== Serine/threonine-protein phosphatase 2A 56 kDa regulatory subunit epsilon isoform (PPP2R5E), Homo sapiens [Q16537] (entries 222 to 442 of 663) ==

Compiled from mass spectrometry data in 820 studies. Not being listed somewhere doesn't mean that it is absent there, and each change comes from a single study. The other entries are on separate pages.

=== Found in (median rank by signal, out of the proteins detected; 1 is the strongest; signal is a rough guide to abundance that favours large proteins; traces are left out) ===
sperm  rank 2300 of 5000 (4 studies, 2000 to 2700)
SW480 cells  rank 2800 of 7400 (6 studies, 2100 to 3200)
dental pulp stem cells  rank 2200 of 4400 (1 study)
Hs 578T cells  rank 2500 of 5600 (2 studies, 1700 to 3200)
iPS cells  rank 2000 of 3800 (4 studies, 1700 to 2600)
OKF6/TERT1 cells  rank 2100 of 4100 (1 study)
colon mucosa  rank 2300 of 4900 (1 study)
colon organoids  rank 2900 of 7500 (1 study)
SK-MEL-147 cells  rank 3000 of 8000 (1 study)
internal thoracic artery endothelial cells  rank 1800 of 3000 (1 study)
LX-2 cells  rank 2800 of 7300 (2 studies, 2500 to 3200)
platelets  rank 2000 of 3500 (3 studies, 1700 to 2700)
SW620 cells  rank 2700 of 6700 (4 studies, 2300 to 3300)
HPAC cells  rank 2600 of 6100 (1 study)
neuroblastoma cells  rank 2100 of 3800 (1 study)
brain microvascular endothelial cells  rank 2300 of 4900 (5 studies, 2000 to 2600)
OV81.2 cells  rank 2800 of 7200 (1 study)
differentiated neurons  rank 1900 of 3200 (1 study)
MD55A3 cells  rank 2900 of 7700 (1 study)
synovial fibroblasts  rank 2600 of 6000 (1 study)
differentiated neural progenitor cells  rank 2600 of 5900 (1 study)
granulosa cells  rank 2300 of 4600 (3 studies, 1300 to 2400)
skin organoid epidermis  rank 2800 of 7100 (1 study)
coronary artery endothelial cells  rank 2300 of 4800 (1 study)
dermal lymphatic endothelial cells  rank 2300 of 4600 (1 study)
RC-K8 cells  rank 3000 of 7800 (1 study)
ChiPS4 cells  rank 2100 of 3900 (1 study)
pluripotent stem cells  rank 2500 of 5600 (1 study)
iPSC-derived macrophages  rank 2900 of 7200 (2 studies, 2400 to 3400)
bone marrow mesenchymal stromal cells  rank 2600 of 5800 (1 study)
KGN cells  rank 2200 of 4100 (3 studies, 2200 to 2300)
U937 cells  rank 2800 of 6800 (2 studies, 2600 to 3000)
patient-derived tumoroids  rank 2800 of 6600 (1 study)
stratum corneum  rank 2000 of 3500 (1 study)
HT-1080 cells  rank 2800 of 6600 (4 studies, 2600 to 3800)
astrocytes  rank 2400 of 4800 (2 studies, 1800 to 3000)
MIA PaCa-2 cells  rank 2700 of 6100 (8 studies, middle half 2100 to 3100)
Calu-3 cells (Homo sapiens with Severe acute respiratory syndrome coronavirus 2)  rank 3000 of 7400 (4 studies, 2500 to 4300)
blood platelets  rank 2200 of 4100 (1 study)
aortic smooth muscle cells  rank 2500 of 5300 (1 study)
stem cell-derived cerebral organoids  rank 2600 of 5600 (1 study)
ERα-CALUX cells  rank 2400 of 4700 (1 study)
limbal epithelial stem cells  rank 2200 of 4100 (1 study)
jejunal enteroids  rank 2800 of 6700 (1 study)
HBEC3-KT cells  rank 2400 of 4600 (1 study)
hepatic progenitor cells  rank 2000 of 3400 (1 study)
colon  rank 2300 of 4400 (3 studies, 1900 to 3600)
ventricular zone  rank 1800 of 2600 (1 study)
NALM-6 cells  rank 3100 of 8100 (1 study)
ARPE-19 cells  rank 2800 of 6600 (2 studies, 2400 to 3200)
pancreatic duct-like organoids  rank 2500 of 5200 (2 studies, 2400 to 2600)
HUVEC  rank 2800 of 6500 (5 studies, 1900 to 3400)
iPSC-derived cardioids  rank 2400 of 4600 (1 study)
lung tumor  rank 2800 of 6600 (3 studies, 930 to 3900)
substantia nigra  rank 2500 of 5000 (2 studies, 2400 to 2600)
patient-derived glioblastoma cells  rank 2200 of 4100 (1 study)
MDA-MB-231 cells  rank 2600 of 5600 (23 studies, middle half 2300 to 3100)
QBI-293 cells  rank 2900 of 7000 (1 study)
RKO cells  rank 2700 of 5900 (7 studies, 2100 to 4000)
enteroids  rank 2800 of 6300 (1 study)
A549 cells (Homo sapiens with Severe acute respiratory syndrome coronavirus 2)  rank 2400 of 4500 (3 studies, 2300 to 4200)
LNCaP cells  rank 2800 of 6300 (5 studies, 2400 to 4100)
N/TERT keratinocytes  rank 2400 of 4700 (1 study)
occipital artery  rank 2300 of 4200 (1 study)
MAST109 cells  rank 3300 of 8700 (1 study)
pancreatic islets  rank 3000 of 6900 (1 study)
HT-29 cells  rank 3100 of 7500 (5 studies, 2300 to 3900)
LUHMES cells  rank 2500 of 4700 (2 studies, 2400 to 2500)
LS1034 cells  rank 3200 of 7900 (1 study)
OVCAR-8 cells  rank 2800 of 6000 (3 studies, 1500 to 2900)
HCCLM3 cells  rank 2700 of 5800 (1 study)
skin  rank 2400 of 4300 (4 studies, 1900 to 3200)
U1 cells (Homo sapiens with Human immunodeficiency virus 1)  rank 2900 of 6400 (1 study)
soleus muscle  rank 2200 of 3600 (1 study)
SaOS-2 cells  rank 2600 of 5400 (2 studies, 2300 to 3000)
SK-N-SH cells (Homo sapiens with Severe acute respiratory syndrome coronavirus 2)  rank 2500 of 4600 (1 study)
Panc-1 cells  rank 2900 of 6600 (5 studies, 2300 to 4300)
iPSC-derived cardiomyocyte differentiation culture  rank 2400 of 4400 (1 study)
SUM159PT cells  rank 2700 of 5600 (5 studies, 2600 to 3800)
colorectal cancer organoids  rank 2900 of 6300 (2 studies, 2400 to 3400)
dermal microvascular endothelial cells  rank 3000 of 6700 (2 studies, 2900 to 3000)
interventricular septum  rank 2700 of 5400 (1 study)
LM2 cells  rank 3100 of 7400 (1 study)
A-498 cells  rank 3100 of 7400 (1 study)
SU.86.86 cells  rank 3300 of 7900 (1 study)
cancer cell lines  rank 3100 of 6900 (2 studies, 2000 to 4100)
pheochromocytoma cells  rank 2200 of 3600 (1 study)
LNCaP AI cells  rank 3000 of 6700 (1 study)
temporal artery  rank 2400 of 4200 (1 study)
embryoid bodies  rank 3100 of 7200 (1 study)
thyroid gland  rank 2300 of 4000 (1 study)
leukemic stem/progenitor cells  rank 3300 of 7800 (1 study)
myocardium  rank 2900 of 6000 (1 study)
PSN1 cells  rank 3500 of 8900 (1 study)
cardiac fibroblasts  rank 2300 of 3900 (1 study)
Caco-2 cells  rank 2600 of 4900 (6 studies, 410 to 4100)
left ventricle  rank 2800 of 5600 (4 studies, 2600 to 3000)
lung  rank 3200 of 7300 (4 studies, 3000 to 4400)
NCI-H838 cells  rank 2100 of 3100 (1 study)
monocyte-derived mature dendritic cells (Homo sapiens with Human alphaherpesvirus 1)  rank 2300 of 3900 (1 study)
iPSC-derived cardiomyocytes  rank 3000 of 6400 (4 studies, 2600 to 3500)
LGG275 astrocytoma cells  rank 2700 of 5300 (1 study)
KMS-34 cells  rank 2600 of 4700 (1 study)
OVCAR-3 cells  rank 3500 of 8700 (2 studies, 3000 to 4000)
peripheral blood mononuclear cells  rank 3000 of 6300 (3 studies, 2800 to 3500)
urothelial tumoroids  rank 2300 of 3800 (1 study)
HCT116 cells  rank 3000 of 6300 (21 studies, middle half 2500 to 3500)
urothelial cells  rank 3300 of 7500 (1 study)
OE19 cells  rank 2100 of 3200 (1 study)
articular chondrocytes  rank 3200 of 7200 (1 study)
endothelial cells  rank 2500 of 4300 (1 study)
subcutaneous adipose tissue  rank 2400 of 3900 (1 study)
esophagus  rank 2900 of 6000 (1 study)
MM.1S cells  rank 3100 of 6800 (5 studies, 2700 to 4200)
HK-2 cells (Homo sapiens with Severe acute respiratory syndrome coronavirus 2)  rank 2500 of 4300 (1 study)
SK-MEL-2 cells  rank 3100 of 6600 (1 study)
AsPC-1 cells  rank 3100 of 6700 (1 study)
SK-OV-3 cells  rank 2600 of 4900 (2 studies, 2200 to 3000)
myoblasts  rank 2200 of 3400 (1 study)
iPSC-derived endothelial cells  rank 3100 of 6700 (1 study)
T-REx-293 cells  rank 3200 of 7100 (2 studies, 2700 to 3800)
heart  rank 2500 of 4300 (2 studies, 2400 to 2600)
bronchial epithelial cells (Homo sapiens with Severe acute respiratory syndrome coronavirus 2)  rank 2800 of 5400 (1 study)
myoblasts (Homo sapiens with Zika virus)  rank 2200 of 3300 (1 study)
H1975 cells  rank 2100 of 3000 (1 study)
keratinocytes  rank 2500 of 4200 (3 studies, 1700 to 2500)
HCT-15 cells  rank 2900 of 5900 (2 studies, 1900 to 4000)
pancreatic cancer cells  rank 3200 of 7000 (2 studies, 2600 to 3900)
gastric cancer cell lines  rank 3300 of 7500 (1 study)
T cells  rank 2800 of 5100 (3 studies, 2600 to 3400)
LS174T cells  rank 2600 of 4700 (2 studies, 2300 to 3000)
liver  rank 2800 of 5100 (9 studies, middle half 2500 to 3300)
RCC4 cells  rank 3100 of 6300 (1 study)
MOLM-13 cells  rank 2900 of 5800 (3 studies, 1800 to 4000)
proximal tubular epithelial cells  rank 3100 of 6400 (1 study)
mobilized peripheral blood CD34+ cells  rank 3500 of 8300 (1 study)
Ewing sarcoma xenograft tumors (Homo sapiens with Mus musculus)  rank 2900 of 5600 (1 study)
A375 cells  rank 3000 of 6000 (12 studies, middle half 2800 to 3300)
A431/CCKBR cells  rank 2300 of 3500 (1 study)
cultured breast cell line  rank 3200 of 6900 (1 study)
cardiac organoids  rank 2800 of 5200 (2 studies, 2500 to 3200)
1BR3-hTERT cells  rank 3400 of 7400 (1 study)
PNT1A cells  rank 2900 of 5300 (1 study)
T2 cells  rank 2700 of 4700 (1 study)
intestinal organoid monolayers (Homo sapiens with microbial community)  rank 3100 of 6300 (1 study)
HFFF2 cells  rank 3200 of 6700 (1 study)
kidney  rank 3200 of 6400 (1 study)
U251 cells  rank 3200 of 6600 (2 studies, 2800 to 3700)
H460 cells  rank 3200 of 6500 (1 study)
pericytes  rank 3200 of 6500 (1 study)
prostate cancer cells  rank 3600 of 8400 (2 studies, 2500 to 4800)
Caco-2 cells (Homo sapiens with Severe acute respiratory syndrome coronavirus 2)  rank 2800 of 4900 (3 studies, 2300 to 4300)
Mast97 cells  rank 3700 of 8700 (1 study)
colon cancer cells  rank 3100 of 6100 (1 study)
renal proximal tubular epithelial cells  rank 3500 of 7500 (1 study)
HEK293T cells  rank 3300 of 6700 (22 studies, middle half 3000 to 3800)
iPSC-derived myoblasts  rank 3000 of 5700 (1 study)
left atrium  rank 2900 of 5300 (1 study)
transplanted colon organoids  rank 2800 of 4700 (1 study)
LPS141 cells  rank 3300 of 6600 (1 study)
bronchial epithelial cells (Homo sapiens with Severe acute respiratory syndrome-related coronavirus)  rank 3000 of 5400 (1 study)
NCI-H292 cells  rank 3100 of 6000 (1 study)
skeletal muscle myotubes  rank 2400 of 3600 (1 study)
Ramos cells  rank 3000 of 5500 (2 studies, 2700 to 3300)
HEK293 cells  rank 3400 of 7200 (25 studies, middle half 3000 to 4400)
A2780 cells  rank 3500 of 7600 (2 studies)
Flp-In T-REx 293 cells  rank 3700 of 8300 (1 study)
carotid atherosclerotic plaque  rank 2700 of 4400 (1 study)
jejunal enterocytes  rank 3200 of 6200 (1 study)
epidermis of skin equivalent  rank 2500 of 3700 (1 study)
bronchial epithelial cells  rank 2800 of 4600 (2 studies, 2600 to 3000)
HEL cells  rank 3000 of 5500 (1 study)
THP-1 macrophages  rank 3000 of 5500 (4 studies, 1500 to 3500)
451Lu cells  rank 2600 of 4000 (1 study)
exocrine pancreas  rank 3100 of 5800 (2 studies, 2300 to 3900)
right atrium  rank 3000 of 5200 (2 studies)
urinary bladder  rank 2800 of 4600 (1 study)
astrocytes (Homo sapiens with Severe acute respiratory syndrome coronavirus 2)  rank 3100 of 5600 (1 study)
colorectal tumor  rank 3700 of 8000 (2 studies, 3600 to 3800)
jejunal mucosa  rank 3300 of 6400 (1 study)
MV4-11 cells  rank 3500 of 7000 (4 studies, 2100 to 4000)
Kasumi-1 cells  rank 2900 of 5000 (2 studies, 2100 to 3700)
HFFF-TERT fibroblasts (Homo sapiens with human cytomegalovirus)  rank 3200 of 5800 (1 study)
HaCaT cells (Homo sapiens with Human alphaherpesvirus 1)  rank 3200 of 5800 (1 study)
urothelial cells (Homo sapiens with BK polyomavirus)  rank 3600 of 7500 (1 study)
Huh7 cells  rank 3700 of 7900 (6 studies, 1200 to 4600)
WaGa cells (Homo sapiens with Merkel cell polyomavirus)  rank 2700 of 4200 (1 study)
nasal mucosa  rank 2600 of 4000 (1 study)
ovarian tumor  rank 3600 of 7300 (3 studies, 3400 to 3800)
BT40 cells  rank 2800 of 4600 (1 study)
HFF-1 cells (Homo sapiens with Human betaherpesvirus 5)  rank 3000 of 5100 (1 study)
KCNR cells  rank 3900 of 8700 (1 study)
pericytes (Homo sapiens with Severe acute respiratory syndrome coronavirus 2)  rank 3400 of 6500 (1 study)
ovarian carcinoma  rank 2800 of 4400 (1 study)
Ewing sarcoma cells  rank 3600 of 7300 (1 study)
THP-1 macrophages (Homo sapiens with Vaccinia virus)  rank 3600 of 7200 (1 study)
hepatocyte spheroids  rank 2500 of 3700 (1 study)
HCC1937 cells  rank 2700 of 4100 (1 study)
LM3 cells  rank 3100 of 5300 (1 study)
pancreatic stroma  rank 3100 of 5300 (1 study)
A549-ACE2 cells (Homo sapiens with Severe acute respiratory syndrome coronavirus 2)  rank 3200 of 5700 (3 studies, 2900 to 3400)
KM12 cells  rank 3100 of 5500 (2 studies, 2700 to 3500)
SD-1 cells  rank 3200 of 5700 (1 study)
SNU-423 cells  rank 3400 of 6600 (1 study)
urothelial tumor cells  rank 2600 of 3700 (1 study)
pericytes (Homo sapiens with Human immunodeficiency virus 1 with Severe acute respiratory syndrome coronavirus 2)  rank 3400 of 6500 (1 study)
bone marrow plasma cells  rank 2700 of 3900 (1 study)
renal proximal tubular epithelial cells (Homo sapiens with BK polyomavirus)  rank 3700 of 7500 (1 study)
kidney tubulointerstitium  rank 3500 of 6800 (1 study)
A549-ACE2 cells  rank 3200 of 5700 (3 studies, 3000 to 3800)
CD4+ T cells  rank 3800 of 7700 (2 studies, 2400 to 5200)
MKL-1 cells (Homo sapiens with Merkel cell polyomavirus)  rank 2700 of 3900 (1 study)
K562 cells  rank 3400 of 6100 (19 studies, middle half 3000 to 4000)
H4 cells  rank 3100 of 5100 (1 study)
HEK293 Flp-In cells  rank 4000 of 8400 (1 study)
testis  rank 3300 of 5700 (1 study)
peripheral blood leukemia cells  rank 3300 of 5600 (1 study)
HSMM-C3 cells  rank 2800 of 4100 (1 study)
blood neutrophils  rank 3100 of 5000 (1 study)
AML cells  rank 3400 of 6200 (2 studies, 3300 to 3600)
A431 cells  rank 3900 of 7900 (3 studies, 2400 to 4600)